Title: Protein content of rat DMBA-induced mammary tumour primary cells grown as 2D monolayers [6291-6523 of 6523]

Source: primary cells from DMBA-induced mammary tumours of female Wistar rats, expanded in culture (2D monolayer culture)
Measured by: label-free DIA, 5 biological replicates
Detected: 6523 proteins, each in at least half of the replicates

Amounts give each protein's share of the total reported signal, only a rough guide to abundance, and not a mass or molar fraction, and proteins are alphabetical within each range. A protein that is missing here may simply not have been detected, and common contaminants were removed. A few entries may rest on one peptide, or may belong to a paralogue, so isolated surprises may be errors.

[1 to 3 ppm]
Similar to RIKEN cDNA 3110001I22 (AABR07006367.1) [D4A9M4]; DIRP domain-containing protein (AABR07015180.1) [M0R885]; Phospholipid-transporting ATPase ABCA3 (Abca3) [A0A0G2K1Q8]; Adiponectin receptor 1 (Adipor1) [G3V6I6]; Alpha-2A adrenergic receptor (Adra2a) [P22909]; AFG1-like ATPase (Afg1l) [Q32PX9]; AT hook, DNA binding motif, containing 1 (Ahdc1) [D4A5R3]; Mannosyltransferase (Alg12) [B1WBY3]; Angiopoietin-1 (Angpt1) [O35460]; Ankyrin repeat domain-containing protein 46 (Ankrd46) [Q76K24]; Cyclic AMP-dependent transcription factor ATF-6 alpha (Atf6) [G3V909]; Phospholipid-transporting ATPase (Atp11b) [A0A8I6A6I4]; ATP synthase subunit C lysine N-methyltransferase (Atpsckmt) [D3ZLY0]; UPF0729 protein C18orf32 homolog (B1WC88); Beta-1,4-galactosyltransferase (B4galt7) [F7ETN7]; Bardet-Biedl syndrome 7 protein homolog (Bbs7) [Q66H90]; Bone morphogenetic protein receptor type-1A (Bmpr1a) [Q78EA7]; Bromodomain containing 9 (Brd9) [D4ACF5]; Ribosome biogenesis protein BRX1 homolog (Brix1) [Q4QQT6]; BTB domain containing 10 (Btbd10) [F7EZ61]; BUB1 mitotic checkpoint serine/threonine kinase (Bub1) [D4A5D3]; BUB1 mitotic checkpoint serine/threonine kinase B (Bub1b) [F1LMI1]; Cytosolic arginine sensor for mTORC1 subunit 2 (Castor2) [G3V665]; Coiled-coil domain-containing protein 127 (Ccdc127) [Q6PEB9]; Coiled-coil domain-containing protein 8 (Ccdc8) [P62521].
Coiled-coil domain containing 85C (Ccdc85c) [A0A8I5YBH3]; Coiled-coil domain containing 92 (Ccdc92) [D3ZBX9]; G1/S-specific cyclin-E1 (Ccne1) [P39949]; CD248 molecule (Cd248) [D3ZN06]; Cytidine and dCMP deaminase domain containing 1 (Cdadc1) [A0A8I6A0N0]; Cell division cycle 14B (Cdc14b) [A0A8I5YC46]; CDC42 effector protein 3 (Cdc42ep3) [Q0VGK8]; CDC42 small effector protein 1 (Cdc42se1) [Q5BJM7]; Chromatin assembly factor 1 subunit A (Chaf1a) [M0R3S3]; Chromatin assembly factor 1 subunit B (Chaf1b) [Q4V8B4]; DNA helicase (Chd1) [A0A0G2KA92]; Calcium and integrin-binding protein 1 (Cib1) [Q9R010]; Chloride channel protein (Clcn6) [D4A3H5]; Protein CMSS1 (Cmss1) [Q5FVR6]; poly(A)-specific ribonuclease (Cnot8) [Q5U2U9]; Cartilage oligomeric matrix protein (Comp/Thbs4) [P35444]; Carboxypeptidase A1 (Cpa1/Cpb1) [P00731]; Palmitoyl thioesterase CPT1C (Cpt1c) [F1LN46]; Disabled homolog 2-interacting protein (Dab2ip) [Q6P730]; Diazepam-binding inhibitor-like 5 (Dbil5) [P56702]; DENN domain containing 1A (Dennd1a) [A0A0G2K6J1]; DEP domain containing 5, GATOR1 subcomplex subunit (Depdc5) [A0A8I5YBC5]; DEP domain-containing protein 7 (Depdc7) [Q4QR86]; Desmin (Des) [P48675]; DEAH-box helicase 32 (putative) (Dhx32) [D3ZGJ0].
Deoxynucleotidyltransferase, terminal, interacting protein 2 (Dnttip2) [D3ZHM7]; DOP1 leucine zipper like protein A (Dop1a) [A0A8I6A0N6]; Diphthamide biosynthesis 7 (Dph7) [D4A1S8]; Very long chain fatty acid elongase 6 (Elovl6) [Q920L6]; ADP/ATP translocase (ENSRNOG00000063289) [A0A8I6A2W7]; SAYSvFN domain-containing protein (ENSRNOG00000070657) [A0A8I6AIB5]; Family with sequence similarity 13, member B (Fam13b) [A0A8I5ZRM9]; Fanconi anemia group D2 protein homolog (Fancd2) [Q6IV68]; Ubiquitin-like protein FUBI (Fau) [Q05474]; Fibulin-5 (Fbln5) [Q9WVH8]; Protein fem-1 homolog A (Fem1a) [Q4V890]; Fibroblast growth factor receptor (Fgfr2) [F1LSG7]; FLVCR heme transporter 1 (Flvcr1) [M0RB11]; FAD-dependent oxidoreductase domain containing 2 (Foxred2) [D4A1A1]; Furin (Furin) [P23377]; Friend virus susceptibility 1 (Fv1) [F1LMA5]; Gigaxonin (Gan) [D3ZRI9]; Growth arrest-specific 2 like 1 (Gas2l1) [D3ZR69]; Glutamyl-tRNA(Gln) amidotransferase subunit B, mitochondrial (Gatb) [A0A8I6AHE4]; Non-lysosomal glucosylceramidase (Gba2) [Q5M868]; Grancalcin (Gca) [D3ZYI0]; Glycerol kinase (Gk) [Q63060]; GRAM domain-containing protein 2B (Gramd2b) [Q5FVG8]; glutathione transferase (Gstt3) [A0A8I5ZLR0]; HEAT repeat-containing protein 1 (Heatr1) [M0R3U0].
HHIP-like 1 (Hhipl1) [D4A9N1]; Hypoxia inducible factor 1 subunit alpha inhibitor (Hif1an) [B0BNG5]; Interferon-related developmental regulator 2 (Ifrd2) [Q0ZFS6]; Intraflagellar transport protein 70A2 (Ift70a2) [Q4QQS2]; Insulin-like growth factor 2 (Igf2) [P01346]; Interleukin 10 receptor subunit beta (Il10rb) [D3ZM36]; Inner centromere protein (Incenp) [A0A8I5ZZ56]; Interferon regulatory factor 5 (Irf5) [A0A8I5YBA0]; Insulin receptor substrate 1 (Irs1) [P35570]; [histone H3]-trimethyl-L-lysine(9) demethylase (Kdm4b) [M0RB75]; non-specific serine/threonine protein kinase (Ksr1) [A0A8I5ZQW6]; LARGE xylosyl- and glucuronyltransferase 1 (Large1) [A0A0G2K618]; Leptin receptor gene-related protein (Leprot) [Q9JLS8]; LHFPL tetraspan subfamily member 6 protein (Lhfpl6) [Q5BJS2]; Hormone-sensitive lipase (Lipe) [P15304]; Ligand of numb-protein X 2 (Lnx2) [D3ZRH6]; Similar to keratinocytes proline-rich protein (LOC686143) [F1M6N0]; LYR motif-containing protein 9 (Lyrm9) [B2RZD7]; Mitochondrial assembly of ribosomal large subunit 1 (Malsu1) [D3ZZ37]; Mucolipin TRP cation channel 3 (Mcoln3) [A0A8I5ZXW7]; Malic enzyme (Me3) [A0A8I6AK15]; Mediator of RNA polymerase II transcription subunit 1 (Med1) [A0A8I6AC46]; Mediator of RNA polymerase II transcription subunit 27 (Med27) [B2RZ56]; Mediator of RNA polymerase II transcription subunit 31 (Med31) [D4A7J4]; Meis homeobox 1 (Meis1) [A0A8I6GMM6].
E3 ubiquitin-protein ligase MGRN1 (Mgrn1) [Q5XIQ4]; E3 ubiquitin-protein ligase Midline-1 (Mid1) [P82458]; DNA mismatch repair protein Mlh1 (Mlh1) [P97679]; Matrix metallopeptidase 1b (interstitial collagenase) (Mmp1b) [D3ZRZ2]; 39S ribosomal protein L34, mitochondrial (Mrpl34) [F7FGS0]; Mitochondrial ribosomal protein S18C (Mrps18c) [A0A8I5ZU14]; Cytochrome b (Mt-cyb) [P00159]; NADH-ubiquinone oxidoreductase chain 2 (Mt-nd2) [P11662]; Methenyltetrahydrofolate synthase domain-containing protein (Mthfsd) [A0A8I5ZVM1]; Microtubule-associated tumor suppressor 1 homolog (Mtus1) [Q6IMY1]; Metaxin (Mtx3) [D3ZNK1]; Arylamine N-acetyltransferase 2 (Nat2) [P50298]; Condensin-2 complex subunit D3 (Ncapd3) [A0A140UHX3]; Ribonucloprotein (Nhp2) [B1WC56]; Nucleolar protein 11 (Nol11) [A0A0G2K1A9]; Oxysterols receptor LXR-beta (Nr1h2/Nr1h3) [Q62755]; Origin recognition complex subunit 4 (Orc4) [Q6P9Z8]; Protocadherin 1 (Pcdh1) [A0A0G2K6T9]; PCF11 cleavage and polyadenylation factor subunit (Pcf11) [D3ZY40]; Polyhomeotic homolog 2 (Phc2) [D4A0M3]; Protein inhibitor of activated STAT, 4 (Pias4) [B5DFF9]; Phosphatidylinositol glycan anchor biosynthesis, class Q (Pigq) [Q642B8]; Pleckstrin homology and RUN domain containing M2 (Plekhm2) [D4A932]; RNA polymerase I subunit E (Polr1e) [B0BN64]; Protein O-mannosyl-transferase 1 (Pomt1) [Q99PR0].
PPFIA binding protein 2 (Ppfibp2) [A0A8I5ZVX1]; Protein phosphatase 1, regulatory subunit 3D (Ppp1r3d) [D3ZZ26]; Vitamin K-dependent protein S (Pros1) [P53813]; Homologous-pairing protein 2 homolog (Psmc3ip) [Q91ZY6]; Pentatricopeptide repeat-containing protein 1, mitochondrial (Ptcd1) [A2VD13]; Pentatricopeptide repeat-containing protein 2, mitochondrial (Ptcd2) [D4A9I4]; Prostacyclin synthase (Ptgis) [Q62969]; aminoacyl-tRNA hydrolase (Ptrhd1) [D3ZBG6]; UPF0462 protein C4orf33 homolog (Q5M845); Glutamine and serine rich 1 (Qser1) [D3ZMD6]; RAD17 checkpoint clamp loader component (Rad17) [E9PTL1]; Ral GTPase-activating protein subunit alpha-1 (Ralgapa1) [O55007]; RNA binding motif protein 19 (Rbm19) [D3ZHU8]; RNA-binding protein 45 (Rbm45) [Q8CFD1]; E3 ubiquitin-protein ligase rififylin (Rffl) [Q8CIN9]; Beta-1,3-N-acetylglucosaminyltransferase radical fringe (Rfng) [Q9R1U9]; Regulatory factor X-associated ankyrin-containing protein (Rfxank) [A0A8I6A1G6]; Regulatory factor X-associated protein (Rfxap) [A0A8I6AJ64]; Glycerol-3-phosphate dehydrogenase (RGD1563100) [A0A8I5ZKP8]; RGP1 homolog, RAB6A GEF complex partner 1 (Rgp1) [A0A8I5ZYV2]; Regulator of G-protein signaling 2 (Rgs2) [Q9JHX0]; Ring finger protein 113A2 (Rnf113a2) [Q67ER1]; E3 ubiquitin-protein ligase RNF13 (Rnf13) [Q66HG0]; Ribosome production factor 2 homolog (Rpf2) [B0BN82]; Ribosomal protein L7-like 1 (Rpl7l1) [D4A1K2].
Regulation of nuclear pre-mRNA domain-containing protein (Rprd1a) [D4AAU4]; Sterile alpha motif domain containing 8 (Samd8) [A0A8I6ARL7]; SAP30-like (Sap30l) [D3ZJK3]; Store-operated calcium entry-associated regulatory factor (Saraf) [Q6AYN2]; Protein salvador homolog 1 (Sav1) [A4V8B4]; SCAN domain-containing 1 (Scand1) [D4A6K0]; Sterol regulatory element-binding protein cleavage-activating protein (Scap) [A2RRU4]; Secreted frizzled-related protein 4 (Sfrp4) [Q9JLS4]; Small glutamine-rich tetratricopeptide repeat-containing protein beta (Sgtb) [Q80W98]; Sirtuin 6 (Sirt6) [Q4FZY2]; Solute carrier family 25, member 35 (Slc25a35) [B0BNI6]; Solute carrier organic anion transporter family member 4A1 (Slco4a1) [Q99N01]; Small integral membrane protein 11A (Smim11) [A0A8I6A6D4]; Small integral membrane protein 15 (Smim15) [A0A0G2JWM3]; SNF-related serine/threonine-protein kinase (Snrk) [Q63553]; Sorting nexin 13 (Snx13) [A0A0G2JUH8]; Sorting nexin 14 (Snx14) [A0A8I5YBU7]; SPRY domain-containing SOCS box protein 2 (Spsb2) [Q5M877]; Serine/threonine-protein kinase 11-interacting protein (Stk11ip) [A0A0G2K9H2]; Serine/threonine-protein kinase 16 (Stk16) [P57760]; Stonin-2 (Ston2) [D4AB66]; Synaptotagmin-9 (Syt9) [Q925C0]; Transcription initiation factor TFIID subunit 6 (Taf6) [Q63801]; TRPM8 channel-associated factor 1 (Tcaf1) [D3Z8A4]; Transcription elongation factor A protein-like 8 (Tceal8) [Q6I7R5].
Telomeric repeat-binding factor 2-interacting protein 1 (Terf2ip) [Q5EAN7]; THO complex subunit 5 homolog (Thoc5) [Q68FX7]; TIA1 cytotoxic granule-associated RNA binding protein (Tia1) [A0A8I6AKZ8]; Serine/threonine-protein kinase tousled-like 1 (Tlk1) [A0A0G2K920]; Transmembrane and coiled-coil domain-containing protein 4 (Tmco4) [Q499U8]; Transmembrane protein 237 (Tmem237) [D3ZAP8]; Transmembrane protein 59 (Tmem59) [D3ZTP3]; Taperin (Tprn) [Q5XHX2]; RING-type E3 ubiquitin transferase (Trim24) [A0A8I6AI80]; Tripartite motif-containing 41 (Trim41) [A0A8I6AF80]; Transient receptor potential cation channel, subfamily C, member 4 associated protein (Trpc4ap) [B2RYF4]; tRNA-splicing endonuclease subunit Sen2 (Tsen2) [Q5M954]; TELO2-interacting protein 2 (Tti2) [Q66H56]; Ttk protein kinase (Ttk) [D4A4S7]; Gamma-tubulin complex component (Tubgcp5) [D4A2A9]; E1 ubiquitin-activating enzyme (Uba7) [A0A0G2K735]; Netrin receptor UNC5B (Unc5b) [O08722]; ubiquitinyl hydrolase 1 (Usp32) [A0A8I6A5X2]; ubiquitinyl hydrolase 1 (Usp40) [D3ZL95]; Ubiquitin carboxyl-terminal hydrolase 46 (Usp46/Usp12) [F1M625]; UV radiation resistance associated (Uvrag) [D3ZKE1]; Vir like m6A methyltransferase associated (Virma) [D3ZKC9]; Vanin 1 (Vnn1) [Q4KLZ0]; Protein YIPF1 (Yipf1) [Q6P6G5]; Zinc finger and BTB domain containing 20 (Zbtb20) [D4A1U1].
AN1-type zinc finger protein 2A (Zfand2a) [Q5U2P3]; Zinc finger protein 609 (Zfp609) [D4ACN4]; Zinc finger protein 91 (Zfp91) [F1MAJ8]; Zinc finger FYVE domain-containing protein 26 (Zfyve26) [D4A8G9]; Zinc finger protein 740 (Znf740) [A0A8I5ZWP1].

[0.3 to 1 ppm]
Bromodomain adjacent to zinc finger domain, 2A (Baz2a) [A0A8I5ZP85]; CCAAT/enhancer binding protein zeta (Cebpz) [D3ZNU1]; protein-serine/threonine phosphatase (Ctdspl) [M0R4W4]; Gem-associated protein 8 (ENSRNOG00000063060) [Q6AY77]; General transcription factor IIIC subunit 3 (Gtf3c3) [D4A7Q9]; Homer protein homolog 2 (Homer2) [O88801]; Homeobox protein Hox-D9 (Hoxd9) [B5DFK3]; Alpha-1,6-mannosylglycoprotein 6-beta-N-acetylglucosaminyltransferase A (Mgat5) [Q08834]; Hypothetical LOC287798 (MGC95210) [A0A8I6ABB9]; NAC alpha domain containing (Nacad) [A0A8I5ZMB0].
Non-SMC condensin II complex, subunit G2 (Ncapg2) [D4AAL2]; 60S ribosome subunit biogenesis protein NIP7 homolog (Nip7) [Q9WV50]; Natural killer cell triggering receptor (Nktr) [A0A8I6GB94]; NPR2-like, GATOR1 complex subunit (Nprl2) [D3ZPN1]; Opioid growth factor receptor-like protein 1 (Ogfrl1) [Q4KLH3]; Osteoglycin (Ogn) [D3ZVB7]; Polybromo 1 (Pbrm1) [A0A8I6AR61]; Pleckstrin homology domain-containing family M member 1 (Plekhm1) [Q5PQS0]; Cell cycle checkpoint control protein (Rad9a) [D3ZXM2]; Replication timing regulatory factor 1 (Rif1) [A0A8I6AHX2].
Solute carrier family 49 member 3 (Slc49a3) [D3ZU10]; Transmembrane protein 39A (Tmem39a) [Q5U2V9]; Tetratricopeptide repeat domain 33 (Ttc33) [A0A8I6ANT7]; Zinc finger, C3H1-type containing (Zfc3h1) [A0A8I6A504]; Zinc finger protein 503 (Zfp503) [G3V7W0]; Zinc finger protein 787 (Zfp787) [D3ZDN6].

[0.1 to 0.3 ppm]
Sideroflexin-5 (Sfxn5) [Q8CFD0]; Transcription initiation factor TFIID subunit (Taf1) [A0A8I6A7M0].